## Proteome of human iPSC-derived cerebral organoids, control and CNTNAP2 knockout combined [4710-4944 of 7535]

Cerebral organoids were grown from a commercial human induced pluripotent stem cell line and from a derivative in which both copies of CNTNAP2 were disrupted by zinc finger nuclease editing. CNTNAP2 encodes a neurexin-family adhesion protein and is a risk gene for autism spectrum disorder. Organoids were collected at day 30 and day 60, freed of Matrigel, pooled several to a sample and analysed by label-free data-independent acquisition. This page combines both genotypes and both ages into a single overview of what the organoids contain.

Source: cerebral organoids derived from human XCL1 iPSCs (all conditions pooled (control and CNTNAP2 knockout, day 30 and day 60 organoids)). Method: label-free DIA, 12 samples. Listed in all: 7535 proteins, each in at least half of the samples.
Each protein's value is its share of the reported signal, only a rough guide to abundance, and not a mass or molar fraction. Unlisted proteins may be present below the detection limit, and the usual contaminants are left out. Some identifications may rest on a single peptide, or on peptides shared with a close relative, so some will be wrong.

{"symbol": "AP3M2", "protein_name": "AP-3 complex subunit mu-2", "abundance (ppm)": 12, "found_in": "12/12"}
{"symbol": "ZC3H7B", "protein_name": "Zinc finger CCCH domain-containing protein 7B", "abundance (ppm)": 12, "found_in": "12/12"}
{"symbol": "VGF", "protein_name": "Neurosecretory protein VGF", "abundance (ppm)": 12, "found_in": "11/12"}
{"symbol": "BCL2L1", "protein_name": "Bcl-2-like protein 1", "abundance (ppm)": 12, "found_in": "11/12"}
{"symbol": "BRMS1L", "protein_name": "Breast cancer metastasis-suppressor 1-like protein", "abundance (ppm)": 12, "found_in": "12/12"}
{"symbol": "MED8", "protein_name": "Mediator of RNA polymerase II transcription subunit 8", "abundance (ppm)": 12, "found_in": "12/12"}
{"symbol": "POGLUT2", "protein_name": "Protein O-glucosyltransferase 2", "abundance (ppm)": 12, "found_in": "12/12"}
{"symbol": "MRI1", "protein_name": "Methylthioribose-1-phosphate isomerase", "abundance (ppm)": 11, "found_in": "12/12"}
{"symbol": "DIP2C", "protein_name": "Disco-interacting protein 2 homolog C", "abundance (ppm)": 11, "found_in": "12/12"}
{"symbol": "NOL4L", "protein_name": "Nucleolar protein 4-like", "abundance (ppm)": 11, "found_in": "12/12"}
{"symbol": "ARX", "protein_name": "Homeobox protein ARX", "abundance (ppm)": 11, "found_in": "11/12"}
{"symbol": "UBE2F", "protein_name": "NEDD8-conjugating enzyme UBE2F", "abundance (ppm)": 11, "found_in": "12/12"}
{"symbol": "BRK1", "protein_name": "Protein BRICK1", "abundance (ppm)": 11, "found_in": "11/12"}
{"symbol": "NDUFA1", "protein_name": "NADH dehydrogenase [ubiquinone] 1 alpha subcomplex subunit 1", "abundance (ppm)": 11, "found_in": "9/12"}
{"symbol": "HPCAL1", "protein_name": "Hippocalcin-like protein 1", "abundance (ppm)": 11, "found_in": "12/12"}
{"symbol": "ZBTB10", "protein_name": "Zinc finger and BTB domain-containing protein 10", "abundance (ppm)": 11, "found_in": "11/12"}
{"symbol": "XPR1", "protein_name": "Solute carrier family 53 member 1", "abundance (ppm)": 11, "found_in": "12/12"}
{"symbol": "AKT3", "protein_name": "RAC-gamma serine/threonine-protein kinase", "abundance (ppm)": 11, "found_in": "12/12"}
{"symbol": "RAI1", "protein_name": "Retinoic acid-induced protein 1", "abundance (ppm)": 11, "found_in": "12/12"}
{"symbol": "XRN1", "protein_name": "5'-3' exoribonuclease 1", "abundance (ppm)": 11, "found_in": "12/12"}
{"symbol": "MAN2C1", "protein_name": "Alpha-mannosidase 2C1", "abundance (ppm)": 11, "found_in": "12/12"}
{"symbol": "LIPG", "protein_name": "Endothelial lipase", "abundance (ppm)": 11, "found_in": "12/12"}
{"symbol": "CAPN5", "protein_name": "Calpain-5", "abundance (ppm)": 11, "found_in": "12/12"}
{"symbol": "GLCCI1", "protein_name": "Glucocorticoid-induced transcript 1 protein", "abundance (ppm)": 11, "found_in": "12/12"}
{"symbol": "RRAGC", "protein_name": "Ras-related GTP-binding protein C", "abundance (ppm)": 11, "found_in": "12/12"}
{"symbol": "RASA4", "protein_name": "Ras GTPase-activating protein 4", "abundance (ppm)": 11, "found_in": "11/12"}
{"symbol": "GNB2", "protein_name": "Guanine nucleotide-binding protein G(I)/G(S)/G(T) subunit beta-2", "abundance (ppm)": 11, "found_in": "12/12"}
{"symbol": "STX8", "protein_name": "Syntaxin-8", "abundance (ppm)": 11, "found_in": "12/12"}
{"symbol": "PLEKHG2", "protein_name": "Pleckstrin homology domain-containing family G member 2", "abundance (ppm)": 11, "found_in": "12/12"}
{"symbol": "GOLGA4", "protein_name": "Golgin subfamily A member 4", "abundance (ppm)": 11, "found_in": "12/12"}
{"symbol": "FAM118B", "protein_name": "Protein FAM118B", "abundance (ppm)": 11, "found_in": "12/12"}
{"symbol": "MAN1A1", "protein_name": "Mannosyl-oligosaccharide 1,2-alpha-mannosidase IA", "abundance (ppm)": 11, "found_in": "6/12"}
{"symbol": "PRKCI", "protein_name": "Protein kinase C iota type", "abundance (ppm)": 11, "found_in": "12/12"}
{"symbol": "GINS2", "protein_name": "DNA replication complex GINS protein PSF2", "abundance (ppm)": 11, "found_in": "12/12"}
{"symbol": "VPS53", "protein_name": "Vacuolar protein sorting-associated protein 53 homolog", "abundance (ppm)": 11, "found_in": "12/12"}
{"symbol": "THNSL1", "protein_name": "Threonine synthase-like 1", "abundance (ppm)": 11, "found_in": "12/12"}
{"symbol": "TXNDC15", "protein_name": "Thioredoxin domain-containing protein 15", "abundance (ppm)": 11, "found_in": "12/12"}
{"symbol": "INTS4", "protein_name": "Integrator complex subunit 4", "abundance (ppm)": 11, "found_in": "12/12"}
{"symbol": "CRELD1", "protein_name": "Protein disulfide isomerase CRELD1", "abundance (ppm)": 11, "found_in": "12/12"}
{"symbol": "PRKAB2", "protein_name": "5'-AMP-activated protein kinase subunit beta-2", "abundance (ppm)": 11, "found_in": "12/12"}
{"symbol": "PSRC1", "protein_name": "Proline/serine-rich coiled-coil protein 1", "abundance (ppm)": 11, "found_in": "12/12"}
{"symbol": "RRP7A", "protein_name": "Ribosomal RNA-processing protein 7 homolog A", "abundance (ppm)": 11, "found_in": "12/12"}
{"symbol": "JUND", "protein_name": "Transcription factor JunD", "abundance (ppm)": 11, "found_in": "12/12"}
{"symbol": "THTPA", "protein_name": "Thiamine-triphosphatase", "abundance (ppm)": 11, "found_in": "12/12"}
{"symbol": "INTS1", "protein_name": "Integrator complex subunit 1", "abundance (ppm)": 11, "found_in": "12/12"}
{"symbol": "ELP5", "protein_name": "Elongator complex protein 5", "abundance (ppm)": 11, "found_in": "11/12"}
{"symbol": "DUS3L", "protein_name": "tRNA-dihydrouridine(47) synthase [NAD(P)(+)]-like", "abundance (ppm)": 11, "found_in": "12/12"}
{"symbol": "RPS6KA5", "protein_name": "Ribosomal protein S6 kinase alpha-5", "abundance (ppm)": 11, "found_in": "12/12"}
{"symbol": "CTNNBIP1", "protein_name": "Beta-catenin-interacting protein 1", "abundance (ppm)": 11, "found_in": "12/12"}
{"symbol": "ZNF362", "protein_name": "Zinc finger protein 362", "abundance (ppm)": 11, "found_in": "12/12"}
{"symbol": "ZEB1", "protein_name": "Zinc finger E-box-binding homeobox 1", "abundance (ppm)": 11, "found_in": "12/12"}
{"symbol": "ZNF318", "protein_name": "Zinc finger protein 318", "abundance (ppm)": 11, "found_in": "12/12"}
{"symbol": "GON7", "protein_name": "EKC/KEOPS complex subunit GON7", "abundance (ppm)": 11, "found_in": "11/12"}
{"symbol": "WDR7", "protein_name": "WD repeat-containing protein 7", "abundance (ppm)": 11, "found_in": "12/12"}
{"symbol": "KIAA0513", "protein_name": "Uncharacterized protein KIAA0513", "abundance (ppm)": 11, "found_in": "12/12"}
{"symbol": "VTI1A", "protein_name": "Vesicle transport through interaction with t-SNAREs homolog 1A", "abundance (ppm)": 11, "found_in": "12/12"}
{"symbol": "DHRS1", "protein_name": "Dehydrogenase/reductase SDR family member 1", "abundance (ppm)": 11, "found_in": "12/12"}
{"symbol": "BCL10", "protein_name": "B-cell lymphoma/leukemia 10", "abundance (ppm)": 11, "found_in": "11/12"}
{"symbol": "EPHA4", "protein_name": "Ephrin type-A receptor 4", "abundance (ppm)": 11, "found_in": "12/12"}
{"symbol": "HMGN3", "protein_name": "High mobility group nucleosome-binding domain-containing protein 3", "abundance (ppm)": 11, "found_in": "12/12"}
{"symbol": "SLC4A1AP", "protein_name": "Kanadaptin", "abundance (ppm)": 11, "found_in": "12/12"}
{"symbol": "SCFD2", "protein_name": "Sec1 family domain-containing protein 2", "abundance (ppm)": 11, "found_in": "12/12"}
{"symbol": "CBARP", "protein_name": "Voltage-dependent calcium channel beta subunit-associated regulatory protein", "abundance (ppm)": 11, "found_in": "12/12"}
{"symbol": "DCUN1D5", "protein_name": "DCN1-like protein 5", "abundance (ppm)": 11, "found_in": "12/12"}
{"symbol": "PRRT2", "protein_name": "Proline-rich transmembrane protein 2", "abundance (ppm)": 11, "found_in": "12/12"}
{"symbol": "NF1", "protein_name": "Neurofibromin", "abundance (ppm)": 11, "found_in": "12/12"}
{"symbol": "BRAT1", "protein_name": "Integrator complex assembly factor BRAT1", "abundance (ppm)": 11, "found_in": "12/12"}
{"symbol": "INTS5", "protein_name": "Integrator complex subunit 5", "abundance (ppm)": 11, "found_in": "12/12"}
{"symbol": "COL12A1", "protein_name": "Collagen alpha-1(XII) chain", "abundance (ppm)": 11, "found_in": "11/12"}
{"symbol": "AGAP1", "protein_name": "Arf-GAP with GTPase, ANK repeat and PH domain-containing protein 1", "abundance (ppm)": 11, "found_in": "12/12"}
{"symbol": "EHD3", "protein_name": "EH domain-containing protein 3", "abundance (ppm)": 11, "found_in": "12/12"}
{"symbol": "NEU1", "protein_name": "Sialidase-1", "abundance (ppm)": 11, "found_in": "12/12"}
{"symbol": "ISCU", "protein_name": "Iron-sulfur cluster assembly enzyme ISCU", "abundance (ppm)": 11, "found_in": "12/12"}
{"symbol": "ANTXR2", "protein_name": "Anthrax toxin receptor 2", "abundance (ppm)": 11, "found_in": "12/12"}
{"symbol": "OSCP1", "protein_name": "Protein OSCP1", "abundance (ppm)": 11, "found_in": "12/12"}
{"symbol": "GSE1", "protein_name": "Genetic suppressor element 1", "abundance (ppm)": 11, "found_in": "12/12"}
{"symbol": "SLU7", "protein_name": "Pre-mRNA-splicing factor SLU7", "abundance (ppm)": 11, "found_in": "12/12"}
{"symbol": "CASP6", "protein_name": "Caspase-6", "abundance (ppm)": 11, "found_in": "12/12"}
{"symbol": "FITM2", "protein_name": "Acyl-coenzyme A diphosphatase FITM2", "abundance (ppm)": 11, "found_in": "12/12"}
{"symbol": "MGME1", "protein_name": "Mitochondrial genome maintenance exonuclease 1", "abundance (ppm)": 11, "found_in": "12/12"}
{"symbol": "KIRREL1", "protein_name": "Kin of IRRE-like protein 1", "abundance (ppm)": 11, "found_in": "12/12"}
{"symbol": "SGSM2", "protein_name": "Small G protein signaling modulator 2", "abundance (ppm)": 11, "found_in": "12/12"}
{"symbol": "WNK3", "protein_name": "Serine/threonine-protein kinase WNK3", "abundance (ppm)": 11, "found_in": "12/12"}
{"symbol": "PARN", "protein_name": "Poly(A)-specific ribonuclease PARN", "abundance (ppm)": 11, "found_in": "12/12"}
{"symbol": "CFAP157", "protein_name": "Cilia- and flagella-associated protein 157", "abundance (ppm)": 11, "found_in": "12/12"}
{"symbol": "GCFC2", "protein_name": "Intron Large complex component GCFC2", "abundance (ppm)": 11, "found_in": "12/12"}
{"symbol": "STING1", "protein_name": "Stimulator of interferon genes protein", "abundance (ppm)": 11, "found_in": "6/12"}
{"symbol": "MRPS15", "protein_name": "Small ribosomal subunit protein uS15m", "abundance (ppm)": 11, "found_in": "12/12"}
{"symbol": "ARHGAP33", "protein_name": "Rho GTPase-activating protein 33", "abundance (ppm)": 11, "found_in": "12/12"}
{"symbol": "MBD1", "protein_name": "Methyl-CpG-binding domain protein 1", "abundance (ppm)": 11, "found_in": "12/12"}
{"symbol": "FBXW8", "protein_name": "F-box/WD repeat-containing protein 8", "abundance (ppm)": 11, "found_in": "12/12"}
{"symbol": "C6orf120", "protein_name": "UPF0669 protein C6orf120", "abundance (ppm)": 11, "found_in": "12/12"}
{"symbol": "IFT122", "protein_name": "Intraflagellar transport protein 122 homolog", "abundance (ppm)": 11, "found_in": "12/12"}
{"symbol": "ANKRD50", "protein_name": "Ankyrin repeat domain-containing protein 50", "abundance (ppm)": 11, "found_in": "12/12"}
{"symbol": "AKR1C2", "protein_name": "Aldo-keto reductase family 1 member C2", "abundance (ppm)": 11, "found_in": "12/12"}
{"symbol": "WDR3", "protein_name": "WD repeat-containing protein 3", "abundance (ppm)": 11, "found_in": "12/12"}
{"symbol": "SMPD3", "protein_name": "Sphingomyelin phosphodiesterase 3", "abundance (ppm)": 11, "found_in": "12/12"}
{"symbol": "GIT2", "protein_name": "ARF GTPase-activating protein GIT2", "abundance (ppm)": 11, "found_in": "12/12"}
{"symbol": "GPATCH8", "protein_name": "G patch domain-containing protein 8", "abundance (ppm)": 11, "found_in": "12/12"}
{"symbol": "RNF31", "protein_name": "E3 ubiquitin-protein ligase RNF31", "abundance (ppm)": 11, "found_in": "12/12"}
{"symbol": "SMG8", "protein_name": "Nonsense-mediated mRNA decay factor SMG8", "abundance (ppm)": 11, "found_in": "12/12"}
{"symbol": "CHUK", "protein_name": "Inhibitor of nuclear factor kappa-B kinase subunit alpha", "abundance (ppm)": 11, "found_in": "10/12"}
{"symbol": "TMEM94", "protein_name": "Transmembrane protein 94", "abundance (ppm)": 11, "found_in": "12/12"}
{"symbol": "RNASEH2C", "protein_name": "Ribonuclease H2 subunit C", "abundance (ppm)": 11, "found_in": "12/12"}
{"symbol": "PIK3R4", "protein_name": "Phosphoinositide 3-kinase regulatory subunit 4", "abundance (ppm)": 11, "found_in": "12/12"}
{"symbol": "UBE2C", "protein_name": "Ubiquitin-conjugating enzyme E2 C", "abundance (ppm)": 11, "found_in": "11/12"}
{"symbol": "OAF", "protein_name": "Out at first protein homolog", "abundance (ppm)": 11, "found_in": "11/12"}
{"symbol": "SPTB", "protein_name": "Spectrin beta chain, erythrocytic", "abundance (ppm)": 11, "found_in": "10/12"}
{"symbol": "SUZ12", "protein_name": "Polycomb protein SUZ12", "abundance (ppm)": 11, "found_in": "12/12"}
{"symbol": "MEMO1", "protein_name": "Protein MEMO1", "abundance (ppm)": 11, "found_in": "12/12"}
{"symbol": "KIF15", "protein_name": "Kinesin-like protein KIF15", "abundance (ppm)": 11, "found_in": "12/12"}
{"symbol": "FREM1", "protein_name": "FRAS1-related extracellular matrix protein 1", "abundance (ppm)": 11, "found_in": "7/12"}
{"symbol": "PEX19", "protein_name": "Peroxisomal biogenesis factor 19", "abundance (ppm)": 11, "found_in": "12/12"}
{"symbol": "BID", "protein_name": "BH3-interacting domain death agonist", "abundance (ppm)": 11, "found_in": "12/12"}
{"symbol": "MRPS21", "protein_name": "Small ribosomal subunit protein bS21m", "abundance (ppm)": 11, "found_in": "12/12"}
{"symbol": "SCAF1", "protein_name": "Splicing factor, arginine/serine-rich 19", "abundance (ppm)": 11, "found_in": "12/12"}
{"symbol": "SDF2L1", "protein_name": "Stromal cell-derived factor 2-like protein 1", "abundance (ppm)": 11, "found_in": "12/12"}
{"symbol": "ZNF618", "protein_name": "Zinc finger protein 618", "abundance (ppm)": 11, "found_in": "12/12"}
{"symbol": "SETDB1", "protein_name": "Histone-lysine N-methyltransferase SETDB1", "abundance (ppm)": 11, "found_in": "12/12"}
{"symbol": "SPTY2D1", "protein_name": "Protein SPT2 homolog", "abundance (ppm)": 11, "found_in": "9/12"}
{"symbol": "CCDC91", "protein_name": "Coiled-coil domain-containing protein 91", "abundance (ppm)": 11, "found_in": "12/12"}
{"symbol": "OSTM1", "protein_name": "Osteopetrosis-associated transmembrane protein 1", "abundance (ppm)": 11, "found_in": "12/12"}
{"symbol": "DDR2", "protein_name": "Discoidin domain-containing receptor 2", "abundance (ppm)": 11, "found_in": "8/12"}
{"symbol": "DOCK11", "protein_name": "Dedicator of cytokinesis protein 11", "abundance (ppm)": 11, "found_in": "12/12"}
{"symbol": "RDH13", "protein_name": "Retinol dehydrogenase 13", "abundance (ppm)": 11, "found_in": "12/12"}
{"symbol": "RABGAP1L", "protein_name": "", "abundance (ppm)": 11, "found_in": "12/12"}
{"symbol": "ATRN", "protein_name": "Attractin", "abundance (ppm)": 11, "found_in": "12/12"}
{"symbol": "NVL", "protein_name": "Nuclear valosin-containing protein-like", "abundance (ppm)": 11, "found_in": "12/12"}
{"symbol": "PCLO", "protein_name": "Protein piccolo", "abundance (ppm)": 11, "found_in": "11/12"}
{"symbol": "MIA2", "protein_name": "Melanoma inhibitory activity protein 2", "abundance (ppm)": 11, "found_in": "12/12"}
{"symbol": "MALT1", "protein_name": "Mucosa-associated lymphoid tissue lymphoma translocation protein 1", "abundance (ppm)": 11, "found_in": "12/12"}
{"symbol": "NOP10", "protein_name": "H/ACA ribonucleoprotein complex subunit 3", "abundance (ppm)": 11, "found_in": "12/12"}
{"symbol": "RNF123", "protein_name": "E3 ubiquitin-protein ligase RNF123", "abundance (ppm)": 11, "found_in": "12/12"}
{"symbol": "REXO4", "protein_name": "RNA exonuclease 4", "abundance (ppm)": 11, "found_in": "12/12"}
{"symbol": "MRPL3", "protein_name": "Large ribosomal subunit protein uL3m", "abundance (ppm)": 11, "found_in": "12/12"}
{"symbol": "CMSS1", "protein_name": "Protein CMSS1", "abundance (ppm)": 11, "found_in": "12/12"}
{"symbol": "MTMR9", "protein_name": "Myotubularin-related protein 9", "abundance (ppm)": 11, "found_in": "12/12"}
{"symbol": "CREBBP", "protein_name": "CREB-binding protein", "abundance (ppm)": 11, "found_in": "12/12"}
{"symbol": "PHKG2", "protein_name": "Phosphorylase b kinase gamma catalytic chain, liver/testis isoform", "abundance (ppm)": 11, "found_in": "12/12"}
{"symbol": "UBE2G2", "protein_name": "Ubiquitin-conjugating enzyme E2 G2", "abundance (ppm)": 11, "found_in": "12/12"}
{"symbol": "GGA2", "protein_name": "ADP-ribosylation factor-binding protein GGA2", "abundance (ppm)": 11, "found_in": "12/12"}
{"symbol": "HDAC3", "protein_name": "Histone deacetylase 3", "abundance (ppm)": 11, "found_in": "12/12"}
{"symbol": "MPP1", "protein_name": "55 kDa erythrocyte membrane protein", "abundance (ppm)": 11, "found_in": "12/12"}
{"symbol": "SRA1", "protein_name": "Steroid receptor RNA activator 1", "abundance (ppm)": 11, "found_in": "12/12"}
{"symbol": "PSMG2", "protein_name": "Proteasome assembly chaperone 2", "abundance (ppm)": 11, "found_in": "12/12"}
{"symbol": "PWP2", "protein_name": "Periodic tryptophan protein 2 homolog", "abundance (ppm)": 11, "found_in": "12/12"}
{"symbol": "TOP3B", "protein_name": "DNA topoisomerase 3-beta-1", "abundance (ppm)": 11, "found_in": "12/12"}
{"symbol": "MAP4K5", "protein_name": "Mitogen-activated protein kinase kinase kinase kinase 5", "abundance (ppm)": 11, "found_in": "12/12"}
{"symbol": "PSME3IP1", "protein_name": "PSME3-interacting protein", "abundance (ppm)": 11, "found_in": "12/12"}
{"symbol": "BCAP29", "protein_name": "B-cell receptor-associated protein 29", "abundance (ppm)": 11, "found_in": "12/12"}
{"symbol": "UTP15", "protein_name": "U3 small nucleolar RNA-associated protein 15 homolog", "abundance (ppm)": 11, "found_in": "12/12"}
{"symbol": "ACBD6", "protein_name": "Acyl-CoA-binding domain-containing protein 6", "abundance (ppm)": 11, "found_in": "12/12"}
{"symbol": "SZRD1", "protein_name": "SUZ RNA-binding domain-containing", "abundance (ppm)": 11, "found_in": "12/12"}
{"symbol": "STK25", "protein_name": "Serine/threonine-protein kinase 25", "abundance (ppm)": 11, "found_in": "12/12"}
{"symbol": "ETFDH", "protein_name": "Electron transfer flavoprotein-ubiquinone oxidoreductase, mitochondrial", "abundance (ppm)": 11, "found_in": "12/12"}
{"symbol": "LPIN2", "protein_name": "Phosphatidate phosphatase LPIN2", "abundance (ppm)": 11, "found_in": "12/12"}
{"symbol": "SPR", "protein_name": "Sepiapterin reductase", "abundance (ppm)": 11, "found_in": "12/12"}
{"symbol": "UTP6", "protein_name": "U3 small nucleolar RNA-associated protein 6 homolog", "abundance (ppm)": 11, "found_in": "12/12"}
{"symbol": "FAM117B", "protein_name": "Protein FAM117B", "abundance (ppm)": 11, "found_in": "12/12"}
{"symbol": "GSTZ1", "protein_name": "Maleylacetoacetate isomerase", "abundance (ppm)": 11, "found_in": "12/12"}
{"symbol": "ADAMTSL1", "protein_name": "ADAMTS-like protein 1", "abundance (ppm)": 11, "found_in": "7/12"}
{"symbol": "PREX1", "protein_name": "Phosphatidylinositol 3,4,5-trisphosphate-dependent Rac exchanger 1 protein", "abundance (ppm)": 11, "found_in": "12/12"}
{"symbol": "RUNDC3A", "protein_name": "RUN domain-containing protein 3A", "abundance (ppm)": 11, "found_in": "12/12"}
{"symbol": "INTS12", "protein_name": "Integrator complex subunit 12", "abundance (ppm)": 11, "found_in": "12/12"}
{"symbol": "QRSL1", "protein_name": "Glutamyl-tRNA(Gln) amidotransferase subunit A, mitochondrial", "abundance (ppm)": 11, "found_in": "12/12"}
{"symbol": "BSN", "protein_name": "Protein bassoon", "abundance (ppm)": 11, "found_in": "12/12"}
{"symbol": "BORCS7", "protein_name": "BLOC-1-related complex subunit 7", "abundance (ppm)": 11, "found_in": "12/12"}
{"symbol": "PRMT6", "protein_name": "Protein arginine N-methyltransferase 6", "abundance (ppm)": 11, "found_in": "12/12"}
{"symbol": "LTV1", "protein_name": "Protein LTV1 homolog", "abundance (ppm)": 11, "found_in": "12/12"}
{"symbol": "KRI1", "protein_name": "Protein KRI1 homolog", "abundance (ppm)": 11, "found_in": "12/12"}
{"symbol": "MTPAP", "protein_name": "Poly(A) RNA polymerase, mitochondrial", "abundance (ppm)": 11, "found_in": "12/12"}
{"symbol": "TAF6L", "protein_name": "TAF6-like RNA polymerase II p300/CBP-associated factor-associated factor 65 kDa subunit 6L", "abundance (ppm)": 11, "found_in": "12/12"}
{"symbol": "BLOC1S4", "protein_name": "Biogenesis of lysosome-related organelles complex 1 subunit 4", "abundance (ppm)": 11, "found_in": "12/12"}
{"symbol": "GPALPP1", "protein_name": "GPALPP motifs-containing protein 1", "abundance (ppm)": 10, "found_in": "12/12"}
{"symbol": "VPS37A", "protein_name": "Vacuolar protein sorting-associated protein 37A", "abundance (ppm)": 10, "found_in": "12/12"}
{"symbol": "CYLD", "protein_name": "Ubiquitin carboxyl-terminal hydrolase CYLD", "abundance (ppm)": 10, "found_in": "12/12"}
{"symbol": "ZCCHC8", "protein_name": "Zinc finger CCHC domain-containing protein 8", "abundance (ppm)": 10, "found_in": "12/12"}
{"symbol": "CDAN1", "protein_name": "Codanin-1", "abundance (ppm)": 10, "found_in": "12/12"}
{"symbol": "CIZ1", "protein_name": "Cip1-interacting zinc finger protein", "abundance (ppm)": 10, "found_in": "12/12"}
{"symbol": "FNBP4", "protein_name": "Formin-binding protein 4", "abundance (ppm)": 10, "found_in": "12/12"}
{"symbol": "MAGED4", "protein_name": "Melanoma-associated antigen D4", "abundance (ppm)": 10, "found_in": "12/12"}
{"symbol": "AGTPBP1", "protein_name": "Cytosolic carboxypeptidase 1", "abundance (ppm)": 10, "found_in": "12/12"}
{"symbol": "FAM32A", "protein_name": "Protein FAM32A", "abundance (ppm)": 10, "found_in": "12/12"}
{"symbol": "RGMA", "protein_name": "Repulsive guidance molecule A", "abundance (ppm)": 10, "found_in": "9/12"}
{"symbol": "USP28", "protein_name": "Ubiquitin carboxyl-terminal hydrolase 28", "abundance (ppm)": 10, "found_in": "12/12"}
{"symbol": "TRUB1", "protein_name": "Pseudouridylate synthase TRUB1", "abundance (ppm)": 10, "found_in": "12/12"}
{"symbol": "MTHFS", "protein_name": "5-formyltetrahydrofolate cyclo-ligase", "abundance (ppm)": 10, "found_in": "9/12"}
{"symbol": "LENG8", "protein_name": "Leukocyte receptor cluster member 8", "abundance (ppm)": 10, "found_in": "12/12"}
{"symbol": "CASTOR2", "protein_name": "Cytosolic arginine sensor for mTORC1 subunit 2", "abundance (ppm)": 10, "found_in": "12/12"}
{"symbol": "FOCAD", "protein_name": "Focadhesin", "abundance (ppm)": 10, "found_in": "12/12"}
{"symbol": "TSSC4", "protein_name": "U5 small nuclear ribonucleoprotein TSSC4", "abundance (ppm)": 10, "found_in": "12/12"}
{"symbol": "MELK", "protein_name": "Maternal embryonic leucine zipper kinase", "abundance (ppm)": 10, "found_in": "6/12"}
{"symbol": "CAB39L", "protein_name": "Calcium-binding protein 39-like", "abundance (ppm)": 10, "found_in": "12/12"}
{"symbol": "TTI1", "protein_name": "TELO2-interacting protein 1 homolog", "abundance (ppm)": 10, "found_in": "12/12"}
{"symbol": "LONP2", "protein_name": "Lon protease homolog 2, peroxisomal", "abundance (ppm)": 10, "found_in": "12/12"}
{"symbol": "ZBTB21", "protein_name": "Zinc finger and BTB domain-containing protein 21", "abundance (ppm)": 10, "found_in": "12/12"}
{"symbol": "UBE2S", "protein_name": "Ubiquitin-conjugating enzyme E2 S", "abundance (ppm)": 10, "found_in": "12/12"}
{"symbol": "PARP2", "protein_name": "Poly [ADP-ribose] polymerase 2", "abundance (ppm)": 10, "found_in": "12/12"}
{"symbol": "ERGIC2", "protein_name": "Endoplasmic reticulum-Golgi intermediate compartment protein 2", "abundance (ppm)": 10, "found_in": "12/12"}
{"symbol": "ORMDL3", "protein_name": "ORM1-like protein 3", "abundance (ppm)": 10, "found_in": "12/12"}
{"symbol": "SHH", "protein_name": "Sonic hedgehog protein", "abundance (ppm)": 10, "found_in": "11/12"}
{"symbol": "CRTC1", "protein_name": "CREB-regulated transcription coactivator 1", "abundance (ppm)": 10, "found_in": "12/12"}
{"symbol": "HSPA2", "protein_name": "Heat shock-related 70 kDa protein 2", "abundance (ppm)": 10, "found_in": "12/12"}
{"symbol": "MKLN1", "protein_name": "Muskelin", "abundance (ppm)": 10, "found_in": "12/12"}
{"symbol": "OPCML", "protein_name": "Opioid-binding protein/cell adhesion molecule", "abundance (ppm)": 10, "found_in": "8/12"}
{"symbol": "ZNF316", "protein_name": "Zinc finger protein 316", "abundance (ppm)": 10, "found_in": "12/12"}
{"symbol": "TGFBR1", "protein_name": "TGF-beta receptor type-1", "abundance (ppm)": 10, "found_in": "12/12"}
{"symbol": "CDC42EP1", "protein_name": "Cdc42 effector protein 1", "abundance (ppm)": 10, "found_in": "8/12"}
{"symbol": "NOB1", "protein_name": "RNA-binding protein NOB1", "abundance (ppm)": 10, "found_in": "12/12"}
{"symbol": "CLK3", "protein_name": "Dual specificity protein kinase CLK3", "abundance (ppm)": 10, "found_in": "12/12"}
{"symbol": "TRMT6", "protein_name": "tRNA (adenine(58)-N(1))-methyltransferase non-catalytic subunit TRM6", "abundance (ppm)": 10, "found_in": "12/12"}
{"symbol": "ZC3HAV1", "protein_name": "Zinc finger CCCH-type antiviral protein 1", "abundance (ppm)": 10, "found_in": "12/12"}
{"symbol": "MMAA", "protein_name": "Methylmalonic aciduria type A protein, mitochondrial", "abundance (ppm)": 10, "found_in": "12/12"}
{"symbol": "YAF2", "protein_name": "YY1-associated factor 2", "abundance (ppm)": 10, "found_in": "12/12"}
{"symbol": "EIF4EBP2", "protein_name": "Eukaryotic translation initiation factor 4E-binding protein 2", "abundance (ppm)": 10, "found_in": "12/12"}
{"symbol": "NTAQ1", "protein_name": "Protein N-terminal glutamine amidohydrolase", "abundance (ppm)": 10, "found_in": "12/12"}
{"symbol": "DNAJB4", "protein_name": "DnaJ homolog subfamily B member 4", "abundance (ppm)": 10, "found_in": "12/12"}
{"symbol": "LARP6", "protein_name": "La-related protein 6", "abundance (ppm)": 10, "found_in": "12/12"}
{"symbol": "TFCP2", "protein_name": "Alpha-globin transcription factor CP2", "abundance (ppm)": 10, "found_in": "11/12"}
{"symbol": "SVBP", "protein_name": "Small vasohibin-binding protein", "abundance (ppm)": 10, "found_in": "12/12"}
{"symbol": "RAB22A", "protein_name": "Ras-related protein Rab-22A", "abundance (ppm)": 10, "found_in": "12/12"}
{"symbol": "TTC33", "protein_name": "Tetratricopeptide repeat protein 33", "abundance (ppm)": 10, "found_in": "12/12"}
{"symbol": "MRPL10", "protein_name": "Large ribosomal subunit protein uL10m", "abundance (ppm)": 10, "found_in": "12/12"}
{"symbol": "RALGAPA1", "protein_name": "Ral GTPase-activating protein subunit alpha-1", "abundance (ppm)": 10, "found_in": "12/12"}
{"symbol": "B9D1", "protein_name": "B9 domain-containing protein 1", "abundance (ppm)": 10, "found_in": "9/12"}
{"symbol": "PCK2", "protein_name": "Phosphoenolpyruvate carboxykinase [GTP], mitochondrial", "abundance (ppm)": 10, "found_in": "12/12"}
{"symbol": "KMT2A", "protein_name": "Histone-lysine N-methyltransferase 2A", "abundance (ppm)": 10, "found_in": "12/12"}
{"symbol": "KAZN", "protein_name": "Kazrin", "abundance (ppm)": 10, "found_in": "12/12"}
{"symbol": "STIM1", "protein_name": "Stromal interaction molecule 1", "abundance (ppm)": 10, "found_in": "12/12"}
{"symbol": "MRPL20", "protein_name": "Large ribosomal subunit protein bL20m", "abundance (ppm)": 10, "found_in": "12/12"}
{"symbol": "rep", "protein_name": "", "abundance (ppm)": 10, "found_in": "10/12"}
{"symbol": "NSUN6", "protein_name": "tRNA (cytosine(72)-C(5))-methyltransferase NSUN6", "abundance (ppm)": 10, "found_in": "12/12"}
{"symbol": "FTSJ1", "protein_name": "tRNA (cytidine(32)/guanosine(34)-2'-O)-methyltransferase", "abundance (ppm)": 10, "found_in": "12/12"}
{"symbol": "CMC2", "protein_name": "COX assembly mitochondrial protein 2 homolog", "abundance (ppm)": 10, "found_in": "12/12"}
{"symbol": "TXLNG", "protein_name": "Gamma-taxilin", "abundance (ppm)": 10, "found_in": "12/12"}